## Cardiolipin molecular species in control-shRNA human LS174T colon cancer cells

LS174T is a human colorectal adenocarcinoma line. These control cells carry a retrovirally expressed short hairpin RNA aimed at EGFP, so no human gene is targeted, and were grown under normal conditions. They are the comparison for cells in which the mitochondrial quality-control protein Mieap is knocked down, in a study of Mieap's role in cardiolipin, the signature phospholipid of the inner mitochondrial membrane. Acidic phospholipids were enriched on DEAE-cellulose and cardiolipin species were measured by negative-mode LC-MS/MS.

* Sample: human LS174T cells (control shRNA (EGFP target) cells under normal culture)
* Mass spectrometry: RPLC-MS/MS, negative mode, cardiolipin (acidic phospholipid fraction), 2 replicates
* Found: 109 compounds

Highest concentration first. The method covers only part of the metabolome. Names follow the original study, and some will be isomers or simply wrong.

1. CL 18:1_16:1_16:1_18:1
2. CL 18:2_14:0_16:1_18:1
3. CL 18:2_18:1_16:1_18:1
4. CL 18:1_16:1_18:1_18:1
5. CL 18:2_16:1_16:1_18:1
6. CL 16:1_16:1_16:1_16:1
7. CL 18:2_16:1_16:1_16:1
8. CL 18:2_16:1_18:1_18:2
9. CL 18:2_18:1_18:1_18:1
10. CL 18:2_18:1_18:1_18:2
11. CL 18:2_16:1_16:1_18:2
12. CL 18:1_16:0_18:1_18:1
13. CL 18:1_16:0_16:1_18:1
14. CL 14:0_18:1_16:1_18:1
15. CL 14:0_16:1_18:1_16:1
16. CL 18:1_18:1_18:1_18:1
17. CL 17:1_18:2_16:1_18:1
18. CL 17:1_18:1_18:2_18:1
19. CL 18:2_18:1_16:1_20:3
20. CL 17:1_16:1_18:2_16:1
21. CL 18:2_16:1_16:1_20:3
22. CL 14:0_16:1_14:0_18:2
23. CL 18:1_18:1_20:3_18:1
24. CL 18:1_16:0_18:0_16:1
25. CL 18:3_18:2_16:1_16:1
26. CL 18:3_16:1_16:1_16:1
27. CL 16:1_16:1_16:1_14:0
28. CL 18:3_18:2_16:1_18:1
29. CL 18:2_18:1_16:1_20:4
30. CL 18:1_16:0_16:0_18:1
31. CL 18:2_16:1_16:1_20:4
32. CL 14:0_18:1_16:0_18:1
33. CL 18:2_14:1_16:1_16:1
34. CL 17:0_18:1_18:1_16:0
35. CL 16:1_14:1_16:1_16:1
36. CL 17:1_18:2_16:1_20:3
37. CL 18:2_18:1_20:3_18:2
38. CL 20:2_18:1_18:1_18:1
39. CL 16:0_16:1_14:0_18:1
40. CL 18:1_20:3_18:1_18:2
41. CL 20:2_16:1_18:1_18:2
42. CL 18:3_16:1_18:2_14:1
43. CL 20:5_16:1_18:2_16:1
44. CL 17:1_16:1_16:1_20:4
45. CL 18:4_18:2_16:1_16:1
46. CL 14:2_18:2_16:1_18:2
47. CL 15:0_16:1_15:0_16:1
48. CL 20:5_18:2_16:1_18:1
49. CL 18:1_16:1_16:1_22:6
50. CL 17:1_18:1_20:3_18:2
51. CL 18:2_18:1_16:0_20:3
52. CL 18:2_18:1_16:1_22:6
53. CL 14:0_16:1_18:1_14:0
54. CL 18:3_18:2_16:1_18:2
55. CL 18:2_14:1_16:1_20:4
56. CL 18:1_20:3_18:2_18:0
57. CL 18:2_20:3_20:3_16:1
58. CL 20:2_18:1_18:2_18:0
59. CL 17:1_16:1_18:2_20:4
60. CL 18:1_16:0_18:0_18:1
61. CL 17:1_18:1_18:2_20:4
62. CL 18:2_18:1_16:1_22:5
63. CL 19:1_18:1_18:1_18:1
64. CL 18:2_18:1_18:2_18:0
65. CL 20:5_16:1_18:2_15:0
66. CL 18:2_18:1_18:2_20:4
67. CL 18:2_16:1_16:1_22:6
68. CL 18:3_18:2_16:1_14:0
69. CL 20:2_18:1_20:3_18:1
70. CL 18:2_14:1_16:1_18:2
71. CL 18:1_20:3_18:1_20:3
72. CL 20:2_18:2_18:1_20:3
73. CL 18:4_14:0_16:1_16:1
74. CL 19:0_18:1_16:1_18:0
75. CL 18:1_18:1_18:1_22:6
76. CL 18:2_18:1_20:3_20:3
77. CL 20:5_16:1_16:1_16:1
78. CL 18:1_18:1_20:1_18:1
79. CL 20:5_18:2_16:1_18:2
80. CL 14:0_16:0_16:0_18:1
81. CL 16:0_16:0_16:0_18:1
82. CL 20:4_16:1_15:1_18:2
83. CL 17:1_18:1_16:1_22:6
84. CL 18:4_22:6_16:1_18:1
85. CL 18:4_22:6_16:1_16:1
86. CL 20:5_22:5_16:1_18:1
87. CL 18:1_16:1_20:4_22:6
88. CL 17:1_16:1_16:1_22:6
89. CL 18:4_22:6_16:1_18:2
90. CL 18:2_20:3_18:1_20:4
91. CL 17:1_18:1_20:3_20:3
92. CL 18:4_18:2_16:1_20:4
93. CL 18:4_22:6_18:1_18:2
94. CL 17:1_18:1_18:1_22:6
95. CL 18:2_18:2_16:1_22:6
96. CL 18:4_18:1_16:1_18:2
97. CL 20:5_18:2_20:4_16:1
98. CL 18:2_18:1_18:2_22:6
99. CL 20:5_16:1_14:1_18:2
100. CL 20:5_22:6_18:1_18:1
101. CL 20:5_14:0_16:1_18:2
102. CL 18:1_16:1_22:5_22:5
103. CL 17:1_20:4_18:1_20:3
104. CL 20:5_18:2_22:6_16:1
105. CL 14:2_18:2_16:1_16:1
106. CL 18:2_20:3_18:1_20:1
107. CL 22:6_20:4_16:0_18:1
108. CL 18:3_16:1_22:6_14:0
109. CL 22:6_15:1_16:1_18:1

Cardiolipin in these cells is dominated by species built from 16:1, 18:1 and 18:2 chains, and tetra-16:1 ranks high. Tetralinoleoyl cardiolipin is not among the listed species. Species containing 20- and 22-carbon polyunsaturated chains are at low levels.